Small molecules in culture extracts of a soil Bacillus amyloliquefaciens isolate

This Bacillus amyloliquefaciens strain was isolated from Wisconsin soil through a student-driven antibiotic discovery program. It was grown in small liquid cultures, and the culture was extracted by solid-phase extraction into methanol and analysed by LC-MS/MS. Compounds were named by matching fragment spectra to reference libraries. The species is known for lipopeptide antibiotics made by non-ribosomal peptide synthetases.

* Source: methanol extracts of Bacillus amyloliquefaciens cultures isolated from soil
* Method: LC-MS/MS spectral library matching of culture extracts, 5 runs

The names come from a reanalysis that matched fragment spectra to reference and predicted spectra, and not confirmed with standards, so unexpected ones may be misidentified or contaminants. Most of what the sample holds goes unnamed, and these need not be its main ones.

cyclo(Tyr-Pro): seen in 5 of 5 runs; Indole-3-acetaldehyde: seen in 5 of 5 runs; Lumichrome: seen in 5 of 5 runs; Lys-C8:0: seen in 5 of 5 runs; Cyclo(Trp-Pro): seen in 4 of 5 runs; Ser-C8:0: seen in 4 of 5 runs; Indole-3-carboxylic acid: seen in 3 of 5 runs; 5'-Deoxy-5'-(methylsulfinyl)adenosine: seen in 2 of 5 runs.

Two cyclic dipeptides (diketopiperazines), cyclo(Tyr-Pro) and cyclo(Trp-Pro), are among the most consistently matched compounds; bacteria commonly release these. Indole-3-acetaldehyde and indole-3-carboxylic acid point to tryptophan catabolism. The medium-chain (octanoyl) N-acyl amino acid names come from library matches and may not pin down the exact isomer. Extracts include the spent medium, so some compounds may come from the broth rather than the cells. The five runs are repeat analyses of this single isolate, not separate strains.